**Chlorocebus sabaeus CDK-activating kinase assembly factor MAT1 (MNAT1) [A0A0D9RNW3]**

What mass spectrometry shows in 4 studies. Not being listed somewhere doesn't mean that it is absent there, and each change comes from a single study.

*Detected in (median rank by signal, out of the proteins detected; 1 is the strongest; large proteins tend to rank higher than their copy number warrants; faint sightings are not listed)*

- COS-7 cells: no. 3300 of 7900 (1 study)
- Vero E6 cells (Chlorocebus sabaeus with Severe acute respiratory syndrome coronavirus 2): no. 2500 of 4400 (3 studies, 2200 to 3100)
- Vero E6 cells: no. 3200 of 6100 (1 study)